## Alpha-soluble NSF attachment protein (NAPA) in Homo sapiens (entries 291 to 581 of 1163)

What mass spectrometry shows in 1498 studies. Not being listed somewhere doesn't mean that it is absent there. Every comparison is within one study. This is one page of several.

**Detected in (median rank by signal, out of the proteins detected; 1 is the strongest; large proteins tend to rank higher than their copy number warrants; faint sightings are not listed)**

T47D cells — rank 780 of 4300 (8 studies, middle half 690 to 1000)
soleus muscle — rank 820 of 4700 (2 studies, 750 to 880)
dental pulp stem cells — rank 790 of 4400 (1 study)
activated CD4+ T cells — rank 700 of 3400 (1 study)
A549 cells — rank 950 of 6200 (29 studies, middle half 790 to 1100)
iPSC-derived myoblasts — rank 910 of 5700 (1 study)
anterior lens capsule — rank 890 of 5500 (1 study)
HGEK-16 gingival keratinocytes (Homo sapiens with Aggregatibacter actinomycetemcomitans) — rank 700 of 3300 (1 study)
type 2 skeletal muscle fibers — rank 530 of 1900 (1 study)
bone marrow mesenchymal stromal cells — rank 850 of 4800 (2 studies, 800 to 900)
hematopoietic stem cells — rank 720 of 3500 (1 study)
HUVEC-CS cells — rank 940 of 5900 (1 study)
HFF-1 cells (Homo sapiens with Monkeypox virus) — rank 680 of 3000 (1 study)
SD-1 cells — rank 930 of 5700 (1 study)
A549 cells (Homo sapiens with Human adenovirus C serotype 5) — rank 920 of 5600 (1 study)
LP-1 cells — rank 1100 of 8100 (1 study)
hepatocyte spheroids — rank 700 of 3200 (3 studies, 570 to 1000)
T cells — rank 750 of 3700 (7 studies, 380 to 2200)
jejunal enterocytes — rank 970 of 6200 (1 study)
prostate tumor orthograft (Homo sapiens with Mus musculus) — rank 670 of 3000 (1 study)
SupT1 cells — rank 590 of 2300 (1 study)
LS174T cells — rank 850 of 4700 (2 studies, 760 to 940)
1321N1 cells — rank 1300 of 11000 (1 study)
RS4;11 cells — rank 940 of 5800 (1 study)
internal thoracic artery endothelial cells — rank 680 of 3000 (1 study)
SK-N-SH cells (Homo sapiens with West Nile virus) — rank 700 of 3200 (1 study)
neuroepithelial stem cells — rank 710 of 3200 (1 study)
imBMEP-A cells — rank 740 of 3500 (1 study)
cultured cancer cells — rank 1100 of 8300 (1 study)
hTERT-BJ-5ta fibroblasts — rank 600 of 2300 (1 study)
SK-MEL-147 cells — rank 1100 of 8000 (1 study)
lung microvascular endothelial cells — rank 850 of 4600 (1 study)
dermal microvascular endothelial cells — rank 1000 of 6700 (2 studies, 880 to 1200)
LM2 cells — rank 1100 of 7400 (1 study)
sonicate fluid — rank 540 of 1900 (2 studies, 190 to 890)
HGEK-16 gingival keratinocytes (Homo sapiens with Aggregatibacter aphrophilus) — rank 720 of 3300 (1 study)
KMS-34 cells — rank 860 of 4700 (1 study)
bone marrow stromal cells — rank 670 of 2800 (2 studies, 560 to 790)
HEK293A cells — rank 840 of 4400 (1 study)
GP2d cells — rank 1000 of 6200 (1 study)
hTERT RPE-1 cells — rank 1100 of 7100 (3 studies, 850 to 1200)
ABC-1 cells — rank 730 of 3300 (1 study)
MOLM-13 cells — rank 890 of 4800 (4 studies, 460 to 1400)
HFF-1 cells (Homo sapiens with Human betaherpesvirus 5) — rank 910 of 5100 (1 study)
Huh7 cells — rank 1100 of 6900 (13 studies, middle half 700 to 1300)
primary hepatocytes — rank 900 of 4900 (3 studies, 830 to 1100)
SIG-M5 cells — rank 980 of 5800 (1 study)
KG-1 cells — rank 1000 of 6000 (1 study)
pancreatic stroma — rank 580 of 2000 (1 study)
HGEK-16 gingival keratinocytes (Homo sapiens with Aggregatibacter aphrophilus with Aggregatibacter actinomycetemcomitans) — rank 740 of 3300 (1 study)
ileum — rank 760 of 3500 (1 study)
A549-ACE2 cells (Homo sapiens with Severe acute respiratory syndrome coronavirus 2) — rank 970 of 5700 (3 studies, 780 to 1700)
thoracic aorta — rank 1100 of 6800 (1 study)
exocrine pancreas — rank 990 of 5800 (2 studies, 860 to 1100)
OPM-2 cells — rank 1200 of 8100 (1 study)
HGEK-16 gingival keratinocytes — rank 720 of 3100 (1 study)
fibroblasts — rank 980 of 5700 (6 studies, 640 to 2500)
LPS141 cells — rank 1100 of 6600 (1 study)
A549-ACE2 cells — rank 980 of 5700 (3 studies, 780 to 1600)
U937 cells — rank 950 of 5400 (6 studies, 580 to 1800)
BT-474 cells — rank 990 of 5800 (4 studies, 540 to 1400)
MRC-5 cells (Homo sapiens with Simian adenovirus Y25 with Severe acute respiratory syndrome coronavirus 2) — rank 1000 of 5900 (1 study)
medulla oblongata — rank 700 of 2900 (1 study)
UT-7 cells — rank 1000 of 5900 (1 study)
U1 cells (Homo sapiens with Human immunodeficiency virus 1) — rank 1100 of 6400 (1 study)
DLD-1 cells — rank 850 of 4200 (8 studies, middle half 730 to 980)
thrombus — rank 550 of 1800 (2 studies, 330 to 770)
prostate cancer organoids — rank 1100 of 7100 (1 study)
breast — rank 860 of 4200 (4 studies, 630 to 1000)
MDA-MB-231-LM2 cells — rank 990 of 5600 (1 study)
brain organoids (Homo sapiens with Oropouche virus) — rank 960 of 5200 (1 study)
HEL92.1.7 cells — rank 1000 of 5800 (1 study)
glioma stem cells — rank 1100 of 7000 (3 studies, 760 to 1800)
left ventricle myocardium — rank 680 of 2700 (3 studies, 370 to 940)
coronary artery endothelial cells — rank 830 of 3900 (4 studies, 460 to 1100)
urothelial tumoroids — rank 820 of 3800 (1 study)
perirhinal cortex — rank 930 of 4900 (1 study)
lung adenocarcinoma cells — rank 1100 of 7100 (2 studies, 850 to 1400)
esophagus — rank 700 of 2800 (6 studies, 300 to 1200)
K562 cells — rank 1000 of 6000 (22 studies, middle half 730 to 1700)
NCI-H1568 cells — rank 1100 of 7200 (1 study)
SUM159PT cells — rank 1000 of 5600 (6 studies, 800 to 1600)
infrarenal aorta — rank 650 of 2300 (1 study)
A375 cells — rank 1000 of 5800 (15 studies, middle half 930 to 1200)
GAMG cells — rank 1100 of 7000 (2 studies, 940 to 1300)
pluripotent stem cells — rank 1000 of 5600 (1 study)
cervical squamous cell carcinoma cells — rank 1100 of 6300 (1 study)
WM-266-4 cells — rank 670 of 2500 (1 study)
iPSC-derived cardiomyocyte differentiation culture — rank 890 of 4400 (1 study)
PLB-985 cells — rank 1000 of 5900 (1 study)
HFE145 cells — rank 660 of 2400 (1 study)
HK-2 cells (Homo sapiens with Severe acute respiratory syndrome coronavirus 2) — rank 890 of 4300 (1 study)
ERα-CALUX cells — rank 930 of 4700 (1 study)
bone marrow leukemic blasts — rank 630 of 2200 (1 study)
cardiac fibroblasts — rank 770 of 3200 (2 studies, 660 to 880)
LGG275 astrocytoma cells — rank 990 of 5300 (1 study)
midbrain organoids — rank 900 of 4400 (2 studies, 360 to 1400)
HFFF-TERT fibroblasts (Homo sapiens with Human betaherpesvirus 5) — rank 1100 of 7000 (2 studies, 980 to 1300)
BxPC-3 cells — rank 790 of 3300 (3 studies, 790 to 1200)
HFFF-TERT fibroblasts — rank 1100 of 6900 (2 studies, 870 to 1400)
ovary — rank 820 of 3600 (2 studies, 770 to 870)
OECM-1 cells — rank 1100 of 6700 (1 study)
neural progenitor cells — rank 1000 of 5700 (5 studies, 640 to 1400)
type 1 skeletal muscle fibers — rank 600 of 1900 (1 study)
right atrium — rank 990 of 5200 (2 studies, 960 to 1000)
A673 cells — rank 1100 of 5900 (2 studies, 910 to 1200)
KM12SM cells — rank 1100 of 6700 (1 study)
OCI-AML5 cells — rank 1100 of 5900 (1 study)
AC16 cells (Homo sapiens with Severe acute respiratory syndrome coronavirus 2) — rank 910 of 4400 (1 study)
kidney cortex — rank 940 of 4600 (2 studies, 720 to 1200)
iPSC-derived astrocytes (Homo sapiens with JC polyomavirus) — rank 1200 of 7600 (1 study)
triple-negative breast cancer cells — rank 660 of 2300 (1 study)
carotid atherosclerotic plaque — rank 760 of 3000 (2 studies, 480 to 1000)
SCC-25 cells — rank 790 of 3300 (1 study)
HFFF-TERT fibroblasts (Homo sapiens with Vaccinia virus) — rank 1200 of 6900 (2 studies, 880 to 1400)
valve interstitial cells — rank 1200 of 7600 (1 study)
ARPE-19 cells — rank 1100 of 6600 (2 studies, 1100 to 1200)
bronchial epithelial cells — rank 1000 of 5500 (1 study)
BT12 cells — rank 670 of 2400 (1 study)
CHLA-266 cells — rank 730 of 2700 (1 study)
IMR-32 cells — rank 780 of 3200 (1 study)
CD8+ T cells — rank 680 of 2400 (4 studies, 450 to 1000)
intervertebral disc (Homo sapiens with Mycobacterium tuberculosis) — rank 520 of 1400 (1 study)
SH-SY5Y cells — rank 1200 of 7100 (16 studies, middle half 980 to 1400)
tumor pericytes — rank 1000 of 5600 (1 study)
bone marrow plasma cells — rank 990 of 4900 (2 studies, 740 to 1200)
HT-1080 cells — rank 1000 of 5000 (5 studies, 700 to 1800)
HSMM-C3 cells — rank 900 of 4100 (1 study)
KBM-7 cells — rank 1200 of 7500 (1 study)
UMRC-2 cells — rank 690 of 2400 (1 study)
epidermis — rank 610 of 1900 (3 studies, 540 to 1700)
SK-N-SH cells — rank 810 of 3300 (1 study)
SCC13 cells — rank 930 of 4400 (1 study)
NB1 cells — rank 1300 of 8300 (2 studies, 930 to 1700)
MFM223 and MDA-MB-231 cells — rank 1200 of 6900 (1 study)
DAOY cells — rank 1100 of 5900 (2 studies, 600 to 1600)
pancreatic islets — rank 970 of 4700 (3 studies, 760 to 1400)
colorectal cancer organoids — rank 1100 of 6200 (3 studies, 870 to 1800)
SNU-387 cells — rank 1100 of 6300 (2 studies, 730 to 1500)
neuroblastoma cells — rank 880 of 3800 (1 study)
hepatocytes — rank 850 of 3500 (7 studies, 690 to 940)
KM12 cells — rank 1100 of 5500 (2 studies, 870 to 1200)
bronchial epithelial cells (Homo sapiens with Severe acute respiratory syndrome-related coronavirus) — rank 1100 of 5400 (1 study)
EBC-1 cells — rank 1000 of 5000 (2 studies, 740 to 1300)
colon — rank 940 of 4300 (8 studies, middle half 910 to 1000)
prostate cancer cells — rank 1200 of 7100 (3 studies, 1000 to 2000)
H1299 cells — rank 1200 of 7300 (3 studies, 800 to 2100)
skin fibroblasts — rank 920 of 4100 (9 studies, middle half 640 to 980)
MUTZ-3 cells — rank 930 of 4200 (1 study)
epithelium overlying fibroblastic foci — rank 720 of 2500 (1 study)
urinary bladder — rank 970 of 4600 (1 study)
frontal lobe — rank 780 of 3000 (1 study)
jejunal mucosa — rank 1200 of 6400 (1 study)
iPSC-derived astrocytes — rank 1200 of 6800 (4 studies, 720 to 1400)
glioblastoma — rank 850 of 3400 (8 studies, middle half 540 to 930)
foreskin fibroblasts — rank 790 of 3000 (3 studies, 650 to 820)
regulatory T cells — rank 800 of 3100 (1 study)
epiretinal membrane — rank 490 of 1200 (1 study)
low-grade serous ovarian carcinoma cell lines — rank 1100 of 5500 (1 study)
umbilical vein endothelial cells — rank 930 of 4100 (6 studies, 690 to 960)
skin mast cells — rank 780 of 2900 (1 study)
HFFF-TERT fibroblasts (Homo sapiens with human cytomegalovirus) — rank 1100 of 5800 (1 study)
hCMEC/D3 cells — rank 1100 of 5500 (2 studies)
testis — rank 910 of 3900 (2 studies, 810 to 1000)
kidney — rank 810 of 3100 (8 studies, middle half 680 to 1100)
sperm — rank 840 of 3300 (8 studies, middle half 650 to 970)
right ventricle myocardium — rank 750 of 2600 (1 study)
NT2-D1 cells — rank 1000 of 4800 (1 study)
RD cells — rank 1300 of 7700 (2 studies, 910 to 1700)
subcutaneous adipose tissue — rank 810 of 3100 (4 studies, 500 to 1800)
HPAC cells — rank 960 of 4300 (2 studies, 940 to 980)
iPSC-derived neural cells — rank 1300 of 8300 (1 study)
bronchial epithelial cells (Homo sapiens with Severe acute respiratory syndrome coronavirus 2) — rank 1100 of 5400 (1 study)
chronic lymphocytic leukemia cells — rank 910 of 3800 (3 studies, 770 to 1000)
LN-229 cells — rank 790 of 2900 (1 study)
colon mucosa — rank 900 of 3700 (4 studies, 630 to 1100)
umbilical cord blood — rank 690 of 2200 (1 study)
skull — rank 960 of 4200 (2 studies, 630 to 1300)
MEL202 R625G-DEG cells — rank 1300 of 7900 (1 study)
Huh7 cells (Homo sapiens with SARS coronavirus) — rank 1200 of 6500 (1 study)
Caco-2 cells (Homo sapiens with Severe acute respiratory syndrome coronavirus 2) — rank 1100 of 5100 (4 studies, 830 to 1300)
leukocytes — rank 440 of 880 (1 study)
N/TERT keratinocytes — rank 1000 of 4700 (1 study)
SNU-C5 cells (Homo sapiens with Escherichia coli) — rank 1400 of 9100 (1 study)
conventional CD4+ T cells — rank 820 of 3000 (1 study)
Huh7 cells (Homo sapiens with Severe acute respiratory syndrome coronavirus 2) — rank 1100 of 5900 (2 studies, 990 to 1300)
patient-derived glioblastoma cells — rank 960 of 4100 (1 study)
LNCaP cells — rank 1100 of 5000 (8 studies, middle half 730 to 1400)
HBLAK cells — rank 740 of 2400 (1 study)
sputum — rank 710 of 2200 (2 studies, 650 to 760)
RC-K8 cells — rank 1300 of 7800 (1 study)
gingival crevicular fluid (Homo sapiens with microbial community) — rank 750 of 2500 (1 study)
skeletal muscle organoids — rank 460 of 920 (1 study)
meninges — rank 790 of 2800 (2 studies, 530 to 1100)
OCI-Ly1 cells — rank 1300 of 7900 (1 study)
Burkitt lymphoma tumor — rank 1100 of 4900 (1 study)
OVCAR-3 cells — rank 1300 of 7300 (3 studies, 1100 to 1700)
hepatic progenitor cells — rank 880 of 3400 (1 study)
synovial fibroblasts — rank 970 of 4100 (2 studies, 950 to 990)
HCC1937 cells — rank 970 of 4100 (1 study)
H1944 cells — rank 790 of 2700 (1 study)
A549 cells (Homo sapiens with Severe acute respiratory syndrome coronavirus 2) — rank 970 of 4100 (4 studies, 800 to 1300)
SNU-C5 cells — rank 1400 of 8000 (1 study)
A2780 cells — rank 1300 of 7300 (3 studies, 1100 to 1600)
MDA-MB-231 cells — rank 990 of 4200 (39 studies, middle half 840 to 1300)
CD3+ T cells — rank 860 of 3100 (1 study)
SK-OV-3 cells — rank 1000 of 4400 (4 studies, 890 to 1400)
ileal surface epithelium — rank 500 of 1100 (1 study)
heart left ventricle — rank 1000 of 4300 (4 studies, 630 to 1100)
visceral adipose tissue — rank 730 of 2300 (3 studies, 550 to 810)
transplanted colon organoids — rank 1100 of 4700 (1 study)
DKFZ-BT66 cells — rank 1200 of 5700 (1 study)
ovarian tumor — rank 1300 of 7300 (3 studies, 890 to 1300)
SEM cells — rank 1400 of 8100 (1 study)
keratinocytes — rank 980 of 4000 (5 studies, 880 to 1600)
KGN cells — rank 990 of 4100 (3 studies, 870 to 1500)
AML cells — rank 1200 of 5800 (4 studies, 470 to 1200)
differentiated neurons — rank 880 of 3200 (1 study)
iPSC-derived cortical neurons — rank 1200 of 5500 (2 studies, 780 to 1500)
T2 cells — rank 1100 of 4700 (1 study)
muscle-tendon tissue — rank 850 of 3000 (1 study)
A549 cells (Homo sapiens with Simian adenovirus Y25 with Severe acute respiratory syndrome coronavirus 2) — rank 1200 of 6400 (1 study)
CA1 region of hippocampus — rank 1100 of 5300 (1 study)
tear fluid — rank 860 of 3000 (5 studies, 540 to 930)
OCI-AML3 cells — rank 1000 of 4300 (3 studies, 870 to 1400)
Ramos cells — rank 1100 of 4500 (5 studies, 860 to 1800)
placental villi — rank 890 of 3200 (1 study)
induced pluripotent stem cells — rank 1300 of 7000 (20 studies, middle half 1100 to 1800)
iPSC-derived cardioids — rank 1100 of 4600 (1 study)
synovial membrane — rank 1300 of 7000 (1 study)
Huh1 cells — rank 1200 of 5900 (2 studies, 960 to 1500)
pancreatic ductal adenocarcinoma cells — rank 600 of 1400 (1 study)
H441 cells — rank 1400 of 7600 (3 studies, 950 to 1800)
T24 cells — rank 1000 of 4400 (4 studies, 720 to 1500)
nasal epithelium ALI culture (Homo sapiens with Severe acute respiratory syndrome coronavirus 2) — rank 1000 of 4300 (1 study)
HFF-1 cells — rank 1100 of 4700 (4 studies, 720 to 1200)
bile — rank 720 of 2000 (2 studies, 480 to 960)
A431/CCKBR cells — rank 950 of 3500 (1 study)
placental villi (Homo sapiens with Zika virus) — rank 900 of 3200 (1 study)
alveoli — rank 600 of 1400 (1 study)
SK-N-BE(2) cells — rank 1300 of 6600 (2 studies, 1100 to 1500)
Kasumi-1 cells — rank 1100 of 4500 (3 studies, 1000 to 1300)
MCF7 and T47D cells — rank 1400 of 7400 (1 study)
adipose tissue mast cells — rank 870 of 3000 (1 study)
skeletal muscle — rank 740 of 2100 (16 studies, middle half 670 to 850)
NUGC-4 cells — rank 780 of 2300 (1 study)
A375R cells — rank 1200 of 5600 (1 study)
MKN45 cells — rank 790 of 2400 (1 study)
MNT-1 cells — rank 1200 of 5800 (2 studies, 560 to 1900)
skin — rank 800 of 2400 (12 studies, middle half 600 to 970)
SK-BR-3 cells — rank 1200 of 5600 (3 studies, 630 to 1900)
H226 cells — rank 910 of 3100 (1 study)
Ewing sarcoma xenograft tumors (Homo sapiens with Mus musculus) — rank 1200 of 5600 (1 study)
limbal epithelial stem cells — rank 1000 of 4100 (1 study)
testicular peritubular cells — rank 820 of 2600 (2 studies, 790 to 850)
UM-UC-3 cells — rank 1000 of 4100 (2 studies, 900 to 1200)
ChiPS4 cells — rank 1000 of 3900 (1 study)
dental pulp — rank 480 of 870 (1 study)
IMR-90 cells — rank 1400 of 7500 (1 study)
entorhinal cortex — rank 1100 of 4800 (1 study)
SCaBER cells — rank 1200 of 5400 (1 study)
PC-3 cells — rank 1200 of 5800 (10 studies, middle half 1000 to 1500)
HepG2 cells — rank 1300 of 5800 (21 studies, middle half 970 to 1700)
A-498 cells — rank 1400 of 7400 (1 study)
MIA PaCa-2 cells — rank 1200 of 5200 (11 studies, middle half 1000 to 1300)
fibroblasts (Homo sapiens with Murine respirovirus) — rank 1400 of 7300 (1 study)
interventricular septum — rank 1200 of 5400 (1 study)
PEO1 cells — rank 1300 of 6300 (1 study)
olfactory mucosa — rank 960 of 3300 (1 study)
MD55A3 cells — rank 1500 of 7700 (1 study)
chorionic villi — rank 640 of 1500 (1 study)
T-REx-293 cells — rank 1400 of 7100 (2 studies, 1300 to 1500)
HEK293 cells — rank 1300 of 6000 (47 studies, middle half 1000 to 1800)
1BR3-hTERT cells — rank 1400 of 7400 (1 study)
epidermis of skin equivalent — rank 1000 of 3700 (1 study)
intestinal organoid monolayers (Homo sapiens with microbial community) — rank 1300 of 6300 (1 study)
uterosacral ligament — rank 500 of 870 (1 study)
esophageal epithelium — rank 840 of 2500 (1 study)
293T cells (Homo sapiens with Severe acute respiratory syndrome coronavirus 2) — rank 1500 of 7600 (1 study)
HepAD38 cells — rank 1100 of 4400 (1 study)
pancreas — rank 1000 of 3600 (6 studies, 790 to 2800)
trigeminal ganglion — rank 800 of 2300 (1 study)
HK-2 cells — rank 1100 of 4600 (2 studies, 760 to 1500)
myoblasts (Homo sapiens with Zika virus) — rank 970 of 3300 (1 study)
QH cells — rank 1000 of 3500 (1 study)
brown adipocytes — rank 930 of 3100 (1 study)
cardiac microtissue — rank 970 of 3300 (1 study)
SGBS preadipocytes — rank 860 of 2600 (1 study)
293T cells — rank 1200 of 5400 (2 studies, 1100 to 1400)
liver spheroids — rank 1000 of 3700 (2 studies, 960 to 1100)
451Lu cells — rank 1100 of 4000 (1 study)